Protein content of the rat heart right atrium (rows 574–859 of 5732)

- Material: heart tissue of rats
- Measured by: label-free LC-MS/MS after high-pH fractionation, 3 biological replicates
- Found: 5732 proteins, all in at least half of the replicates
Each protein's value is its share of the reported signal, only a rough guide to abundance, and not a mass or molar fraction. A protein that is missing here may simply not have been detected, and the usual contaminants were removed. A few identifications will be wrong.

Pdcd6ip (Programmed cell death 6-interacting protein): 250 ppm; Uqcrh (ubiquinol-cytochrome c reductase hinge protein): 250 ppm; Vwa8 (von Willebrand factor A domain containing 8): 250 ppm; Fermt2 (fermitin family member 2): 250 ppm; Ndufb7 (NADH dehydrogenase (ubiquinone) 1 beta subcomplex, 7): 250 ppm; Hnrnpl (heterogeneous nuclear ribonucleoprotein L): 250 ppm; Hhatl (hedgehog acyltransferase-like): 250 ppm; Fkbp1a (FK506 binding protein 1a): 250 ppm; Psma1 (Proteasome subunit alpha type-1): 250 ppm; Macrod1 (MACRO domain containing 1): 240 ppm; Rpl10a (Large ribosomal subunit protein uL1): 240 ppm; ENSRNOG00000031321 (Uncharacterized protein): 240 ppm; Mpc2 (Mitochondrial pyruvate carrier 2): 240 ppm; Gsta3 (Glutathione S-transferase alpha-3): 240 ppm; Sgca (sarcoglycan, alpha (dystrophin-associated glycoprotein)): 240 ppm; Dars1 (Aspartate--tRNA ligase, cytoplasmic): 240 ppm; Map1a (microtubule-associated protein 1A): 240 ppm; Vnn1 (vanin 1): 240 ppm; Itih2 (inter-alpha trypsin inhibitor, heavy chain 2): 240 ppm; Nsfl1c (NSFL1 (p97) cofactor (p47)): 240 ppm; Ndufa12 (NADH dehydrogenase (ubiquinone) 1 alpha subcomplex, 12): 240 ppm; Pitrm1 (pitrilysin metallopeptidase 1): 240 ppm; Xdh (xanthine dehydrogenase): 240 ppm; Psma7 (proteasome (prosome, macropain) subunit, alpha type 7): 240 ppm; Col6a2 (collagen, type VI, alpha 2): 240 ppm; Psmd3 (proteasome (prosome, macropain) 26S subunit, non-ATPase, 3): 230 ppm; Rtcb (RNA 2,3-cyclic phosphate and 5-OH ligase): 230 ppm; Ddx3y (DEAD (Asp-Glu-Ala-Asp) box helicase 3, Y-linked): 230 ppm; Ptpn11 (protein tyrosine phosphatase, non-receptor type 11): 230 ppm.
Rps16 (ribosomal protein S16): 230 ppm; Sorbs2 (sorbin and SH3 domain containing 2): 230 ppm; Pfkp (ATP-dependent 6-phosphofructokinase, platelet type): 230 ppm; Glrx3 (Glutaredoxin-3): 230 ppm; Serping1 (Plasma protease C1 inhibitor): 230 ppm; Rab6a (RAB6A, member RAS oncogene family): 230 ppm; Vapa (Vesicle-associated membrane protein-associated protein A): 230 ppm; Cops4 (COP9 signalosome subunit 4): 230 ppm; Myh4 (myosin, heavy chain 4, skeletal muscle): 230 ppm; Sgcg (sarcoglycan, gamma (dystrophin-associated glycoprotein)): 230 ppm; Eif4g1 (eukaryotic translation initiation factor 4 gamma, 1): 230 ppm; Rpn2 (ribophorin II): 230 ppm; Slc8a1 (solute carrier family 8 (sodium/calcium exchanger), member 1): 230 ppm; Hnrnpa1 (heterogeneous nuclear ribonucleoprotein A1): 230 ppm; Anp32a (acidic leucine-rich nuclear phosphoprotein 32 family member A-like): 230 ppm; C7 (complement component 7): 230 ppm; LOC684828 (similar to Histone H1.2 (H1 VAR.1) (H1c)): 230 ppm; Fahd2a (fumarylacetoacetate hydrolase domain containing 2A): 230 ppm; Ndufa11 (NADH dehydrogenase (ubiquinone) 1 alpha subcomplex 11): 230 ppm; Camk2d (Calcium/calmodulin-dependent protein kinase type II subunit delta): 230 ppm; Ndufs8 (NADH dehydrogenase (ubiquinone) Fe-S protein 8): 230 ppm; ENSRNOG00000045538 (Uncharacterized protein): 230 ppm; Aldh1b1 (aldehyde dehydrogenase 1 family, member B1): 220 ppm; Psmc6 (proteasome (prosome, macropain) 26S subunit, ATPase, 6): 220 ppm; Igh-6 (Ig gamma-2B chain C region): 220 ppm; Sntb1 (syntrophin, beta 1): 220 ppm; Ndufb9 (NADH dehydrogenase (ubiquinone) 1 beta subcomplex, 9): 220 ppm; Lap3 (Cytosol aminopeptidase): 220 ppm; Hspa1b (heat shock protein 1A): 220 ppm.
Psma2 (Proteasome subunit alpha type-2): 220 ppm; Art3 (ADP-ribosyltransferase 3): 220 ppm; Nt5c3a (5-nucleotidase, cytosolic IIIA): 220 ppm; ENSRNOG00000023227 (Uncharacterized protein): 220 ppm; Ppib (Peptidyl-prolyl cis-trans isomerase B): 220 ppm; Serpina3n (Serine protease inhibitor A3N): 220 ppm; Stard10 (StAR-related lipid transfer (START) domain containing 10): 220 ppm; Ddx5 (DEAD (Asp-Glu-Ala-Asp) box helicase 5): 220 ppm; Dmd (dystrophin): 220 ppm; Apoa2 (Apolipoprotein A-II): 220 ppm; Adsl (adenylosuccinate lyase): 220 ppm; Uso1 (USO1 vesicle transport factor): 220 ppm; Me3 (malic enzyme 3, NADP(+)-dependent, mitochondrial): 220 ppm; L3hypdh (L-3-hydroxyproline dehydratase (trans-)): 220 ppm; Rps2 (Small ribosomal subunit protein uS5): 220 ppm; Pdia4 (protein disulfide isomerase family A, member 4): 220 ppm; Gstk1 (Glutathione S-transferase kappa 1): 220 ppm; Abca8a (ATP-binding cassette, subfamily A (ABC1), member 8a): 220 ppm; Hsd17b4 (hydroxysteroid (17-beta) dehydrogenase 4): 220 ppm; Akr1a1 (Aldo-keto reductase family 1 member A1): 220 ppm; Qdpr (quinoid dihydropteridine reductase): 220 ppm; Ezr (Ezrin): 210 ppm; Rps5 (ribosomal protein S5): 210 ppm; Psmd13 (proteasome (prosome, macropain) 26S subunit, non-ATPase, 13): 210 ppm; Fam120a (family with sequence similarity 120A): 210 ppm; Bpgm (2,3-bisphosphoglycerate mutase): 210 ppm; Acot13 (acyl-CoA thioesterase 13): 210 ppm; Gyg1 (glycogenin 1): 210 ppm; Ipo5 (importin 5): 210 ppm.
Vars1 (Valine--tRNA ligase): 210 ppm; Psmd6 (proteasome (prosome, macropain) 26S subunit, non-ATPase, 6): 210 ppm; Card11 (caspase recruitment domain family, member 11): 210 ppm; Atp6v1a (ATPase, H+ transporting, lysosomal V1 subunit A): 210 ppm; Hnrnph1 (heterogeneous nuclear ribonucleoprotein H1): 210 ppm; Ank2 (ankyrin 2, neuronal): 210 ppm; Pabpc4 (poly(A) binding protein, cytoplasmic 4): 210 ppm; Cpq (Carboxypeptidase Q): 210 ppm; Coq6 (Ubiquinone biosynthesis monooxygenase COQ6, mitochondrial): 210 ppm; Acot9 (acyl-CoA thioesterase 9): 210 ppm; Prkcdbp (protein kinase C, delta binding protein): 210 ppm; Cavin4 (Caveolae-associated protein 4): 210 ppm; Nrap (nebulin-related anchoring protein): 210 ppm; Aldh5a1 (aldehyde dehydrogenase 5 family, member A1): 210 ppm; Cyb5r3 (cytochrome b5 reductase 3): 210 ppm; Rab7a (Ras-related protein Rab-7a): 210 ppm; Copb1 (coatomer protein complex, subunit beta 1): 210 ppm; Ktn1 (kinectin 1 (kinesin receptor)): 210 ppm; Tppp (Tubulin polymerization-promoting protein): 210 ppm; Acad8 (acyl-Coenzyme A dehydrogenase family, member 8): 210 ppm; St13 (suppression of tumorigenicity 13): 210 ppm; Erp44 (endoplasmic reticulum protein 44): 210 ppm; Auh (Methylglutaconyl-CoA hydratase, mitochondrial): 200 ppm; Acacb (acetyl-CoA carboxylase beta): 200 ppm; Ppp2ca (Serine/threonine-protein phosphatase 2A catalytic subunit alpha isoform): 200 ppm; Eloc (transcription elongation factor B (SIII), polypeptide 1): 200 ppm; C9 (complement component 9): 200 ppm; Vapb (Vesicle-associated membrane protein-associated protein B): 200 ppm; Cstb (Cystatin-B): 200 ppm.
Actr1a (ARP1 actin-related protein 1 homolog A, centractin alpha (yeast)): 200 ppm; Psma3 (proteasome (prosome, macropain) subunit, alpha type 3): 200 ppm; Cops5 (COP9 signalosome subunit 5): 200 ppm; Psmb1 (proteasome (prosome, macropain) subunit, beta type 1): 200 ppm; Mug2 (murinoglobulin 2): 200 ppm; Myl3 (Myosin light chain 3): 200 ppm; Suox (sulfite oxidase): 200 ppm; ENSRNOG00000049932 (Uncharacterized protein): 200 ppm; Qars (similar to glutaminyl-tRNA synthetase): 200 ppm; Ap2a2 (adaptor-related protein complex 2, alpha 2 subunit): 200 ppm; Rock2 (Rho-associated coiled-coil containing protein kinase 2): 200 ppm; Tpm3 (tropomyosin 3): 200 ppm; Igf2r (insulin-like growth factor 2 receptor): 200 ppm; Hnrnpd (Heterogeneous nuclear ribonucleoprotein D0): 200 ppm; Gfm1 (G elongation factor, mitochondrial 1): 200 ppm; Rhoa (ras homolog family member A): 200 ppm; Ilk (Scaffold protein ILK): 200 ppm; Tmsb4x (thymosin, beta 4, X chromosome): 200 ppm; Serpina6 (Corticosteroid-binding globulin): 200 ppm; Rars1 (Arginine--tRNA ligase, cytoplasmic): 190 ppm; Rpl17 (Large ribosomal subunit protein uL22): 190 ppm; Timm13 (translocase of inner mitochondrial membrane 13 homolog (yeast)): 190 ppm; Rap1a (Ras-related protein Rap-1A): 190 ppm; Hmces (coatomer protein complex, subunit gamma 1): 190 ppm; Ubr4 (ubiquitin protein ligase E3 component n-recognin 4): 190 ppm; Pdk1 (pyruvate dehydrogenase kinase, isozyme 1): 190 ppm; Dsg2 (desmoglein 2): 190 ppm; Sec23a (Sec23 homolog A (S. cerevisiae)): 190 ppm; Ywhab (14-3-3 protein beta/alpha): 190 ppm.
Csrp1 (cysteine and glycine-rich protein 1): 190 ppm; Pura (purine rich element binding protein A): 190 ppm; Utrn (Utrophin): 190 ppm; "sept3" (septin 2): 190 ppm; Anxa4 (annexin A4): 190 ppm; RGD1311756 (similar to hypothetical protein FLJ20950): 190 ppm; Vtn (vitronectin): 190 ppm; Acy1 (aminoacylase 1): 190 ppm; Gja1 (gap junction protein, alpha 1): 190 ppm; Serpina4 (serpin peptidase inhibitor, clade A (alpha-1 antiproteinase, antitrypsin), member 4): 190 ppm; L2hgdh (L-2-hydroxyglutarate dehydrogenase): 190 ppm; Paics (Bifunctional phosphoribosylaminoimidazole carboxylase/phosphoribosylaminoimidazole succinocarboxamide synthetase): 190 ppm; Kars1 (Lysine--tRNA ligase): 190 ppm; Rab14 (RAB14, member RAS oncogene family): 190 ppm; Bckdhb (2-oxoisovalerate dehydrogenase subunit beta, mitochondrial): 190 ppm; Rpl27 (Large ribosomal subunit protein eL27): 190 ppm; Fkbp3 (FK506 binding protein 3): 190 ppm; Psma4 (Proteasome subunit alpha type-4): 190 ppm; Pfkl (ATP-dependent 6-phosphofructokinase, liver type): 190 ppm; Hnrnpm (heterogeneous nuclear ribonucleoprotein M): 190 ppm; Gsta4 (glutathione S-transferase alpha 4): 190 ppm; Ybx1 (nuclease-sensitive element-binding protein 1-like): 190 ppm; Nap1l4 (nucleosome assembly protein 1-like 4): 190 ppm; Capza2 (capping protein (actin filament) muscle Z-line, alpha 2): 190 ppm; Sgcb (sarcoglycan, beta (dystrophin-associated glycoprotein)): 180 ppm; Nexn (nexilin (F actin binding protein)): 180 ppm; Tjp1 (tight junction protein 1): 180 ppm; Cyb5b (cytochrome b5 type B (outer mitochondrial membrane)): 180 ppm; RGD1306148 (expressed sequence AI314180): 180 ppm.
Csnk2a1 (casein kinase 2, alpha 1 polypeptide): 180 ppm; Fkbp4 (Peptidyl-prolyl cis-trans isomerase FKBP4): 180 ppm; Ganab (glucosidase, alpha): 180 ppm; Eif2s3x (eukaryotic translation initiation factor 2, subunit 3, structural gene Y-linked): 180 ppm; Cul5 (cullin 5): 180 ppm; Arcn1 (archain 1): 180 ppm; Ank3 (ankyrin 3, node of Ranvier (ankyrin G)): 180 ppm; Clic1 (chloride intracellular channel 1): 180 ppm; Dst (dystonin): 180 ppm; Cand2 (cullin-associated and neddylation-dissociated 2 (putative)): 180 ppm; Cltb (Clathrin light chain B): 180 ppm; "sept1" (septin 11): 180 ppm; Rps10 (Small ribosomal subunit protein eS10): 180 ppm; Arpc2 (actin related protein 2/3 complex, subunit 2): 180 ppm; Ppid (peptidylprolyl isomerase D): 180 ppm; Txlnb (taxilin beta): 180 ppm; Pabpc1 (Polyadenylate-binding protein 1): 180 ppm; Tpm4 (tropomyosin 4): 180 ppm; Macf1 (microtubule-actin crosslinking factor 1): 180 ppm; Dnaja4 (DnaJ (Hsp40) homolog, subfamily A, member 4): 180 ppm; Stx12 (Syntaxin-12): 180 ppm; Rpl13 (Large ribosomal subunit protein eL13): 180 ppm; ENSRNOG00000034285 (Uncharacterized protein): 180 ppm; Naxe (NAD(P)H-hydrate epimerase): 180 ppm; Cpt1a (Carnitine O-palmitoyltransferase 1, liver isoform): 170 ppm; Pafah1b1 (Platelet-activating factor acetylhydrolase IB subunit alpha): 170 ppm; Gcdh (glutaryl-CoA dehydrogenase): 170 ppm; Psmb5 (proteasome (prosome, macropain) subunit, beta type 5): 170 ppm; Itga7 (integrin, alpha 7): 170 ppm.
Phpt1 (phosphohistidine phosphatase 1): 170 ppm; Rab1a (RAB1, member RAS oncogene family): 170 ppm; Rps19 (40S ribosomal protein S19-like): 170 ppm; Hsph1 (Heat shock protein 105 kDa): 170 ppm; Ap2m1 (adaptor-related protein complex 2, mu 1 subunit): 170 ppm; Cox6a1 (cytochrome c oxidase, subunit VIa, polypeptide 1): 170 ppm; Ppif (peptidylprolyl isomerase F): 170 ppm; Xirp1 (xin actin-binding repeat-containing protein 1-like): 170 ppm; Taldo1 (Transaldolase): 170 ppm; Pa2g4 (proliferation-associated 2G4): 170 ppm; Vat1 (Synaptic vesicle membrane protein VAT-1 homolog): 170 ppm; Lman1 (lectin, mannose-binding, 1): 170 ppm; Hnrnpab (heterogeneous nuclear ribonucleoprotein A/B): 170 ppm; Pmm2 (phosphomannomutase 2): 170 ppm; Psmb6 (Proteasome subunit beta type-6): 170 ppm; Rps18 (Small ribosomal subunit protein uS13): 170 ppm; Cndp2 (Cytosolic non-specific dipeptidase): 170 ppm; Zyx (zyxin): 170 ppm; Actr3 (ARP3 actin-related protein 3 homolog (yeast)): 170 ppm; Rab10 (RAB10, member RAS oncogene family): 170 ppm; Rps28 (Small ribosomal subunit protein eS28): 170 ppm; Psmd7 (proteasome (prosome, macropain) 26S subunit, non-ATPase, 7): 170 ppm; LOC679899 (Protein LOC100912386): 170 ppm; Rps6 (Small ribosomal subunit protein eS6): 170 ppm; Lta4h (Leukotriene A-4 hydrolase): 170 ppm; Pyroxd2 (pyridine nucleotide-disulphide oxidoreductase domain 2): 170 ppm; Wars1 (Tryptophan--tRNA ligase, cytoplasmic): 170 ppm; Akr1b10 (aldo-keto reductase family 1, member B8): 160 ppm; Ube2n (similar to ubiquitin-conjugating enzyme E2N (homologous to yeast UBC13)): 160 ppm.
Hspb3 (heat shock protein B3): 160 ppm; Slc2a4 (Solute carrier family 2, facilitated glucose transporter member 4): 160 ppm; Dync1li1 (dynein cytoplasmic 1 light intermediate chain 1): 160 ppm; Dnaja2 (DnaJ (Hsp40) homolog, subfamily A, member 2): 160 ppm; Rpl14 (ribosomal protein L14): 160 ppm; Clybl (Citramalyl-CoA lyase, mitochondrial): 160 ppm; Ppp1r12b (protein phosphatase 1, regulatory subunit 12B): 160 ppm; Arhgap31 (Rho GTPase activating protein 31): 160 ppm; Psmd12 (proteasome (prosome, macropain) 26S subunit, non-ATPase, 12): 160 ppm; Rpl23 (ribosomal protein L23): 160 ppm; Mlycd (Malonyl-CoA decarboxylase, mitochondrial): 160 ppm; Psmb4 (proteasome (prosome, macropain) subunit, beta type 4): 160 ppm; Xpnpep1 (X-prolyl aminopeptidase (aminopeptidase P) 1, soluble): 160 ppm; Add1 (adducin 1 (alpha)): 160 ppm; Txnrd1 (thioredoxin reductase 1): 160 ppm; Otub1 (OTU deubiquitinase, ubiquitin aldehyde binding 1): 160 ppm; Ephx2 (epoxide hydrolase 2, cytoplasmic): 160 ppm; Gnb2 (Guanine nucleotide-binding protein G(I)/G(S)/G(T) subunit beta-2): 160 ppm; Mapk1 (Mitogen-activated protein kinase 1): 160 ppm; Matr3 (matrin 3): 160 ppm; Fbln5 (fibulin 5): 160 ppm; Prdx4 (peroxiredoxin 4): 160 ppm; Capn2 (Calpain-2 catalytic subunit): 160 ppm; Epb41 (erythrocyte membrane protein band 4.1): 160 ppm; Ctnnb1 (catenin (cadherin associated protein), beta 1): 160 ppm; Acot7 (acyl-CoA thioesterase 7): 160 ppm; Psmd4 (proteasome (prosome, macropain) 26S subunit, non-ATPase, 4): 160 ppm; Sh3glb1 (Endophilin-B1): 160 ppm; Trim55 (tripartite motif-containing 55): 160 ppm.
Cluh (clustered mitochondria (cluA/CLU1) homolog): 160 ppm; Mavs (mitochondrial antiviral signaling protein): 160 ppm; Ckap4 (cytoskeleton-associated protein 4): 160 ppm; S100a4 (Protein S100-A4): 150 ppm; Endog (endonuclease G): 150 ppm; Aldh3a2 (aldehyde dehydrogenase 3 family, member A2): 150 ppm; Lims1 (LIM and senescent cell antigen-like domains 1): 150 ppm; Hars (histidyl-tRNA synthetase): 150 ppm; Ambp (alpha-1-microglobulin/bikunin precursor): 150 ppm; Timm44 (translocase of inner mitochondrial membrane 44 homolog (yeast)): 150 ppm; Kng1 (kininogen 1-like 1): 150 ppm; Gbp1 (guanylate binding protein 1, interferon-inducible): 150 ppm; Rpl10 (ribosomal protein L10): 150 ppm; Ube2l3 (ubiquitin-conjugating enzyme E2L 3): 150 ppm; Pgls (6-phosphogluconolactonase): 150 ppm; Serpinh1 (serpin peptidase inhibitor, clade H (heat shock protein 47), member 1, (collagen binding protein 1)): 150 ppm; Stat1 (signal transducer and activator of transcription 1): 150 ppm; Rpl30 (ribosomal protein L30): 150 ppm; Pgm2 (phosphoglucomutase 2): 150 ppm; Serpina3m (serine (or cysteine) proteinase inhibitor, clade A, member 3M): 150 ppm; Impa1 (Inositol (myo)-1(or 4)-monophosphatase 1): 150 ppm; Fech (ferrochelatase): 150 ppm; C5 (Complement C5 C5a anaphylatoxin): 150 ppm; Serpinf2 (serpin peptidase inhibitor, clade F (alpha-2 antiplasmin, pigment epithelium derived factor), member 2): 150 ppm; Slc25a31 (solute carrier family 25 (mitochondrial carrier): 150 ppm.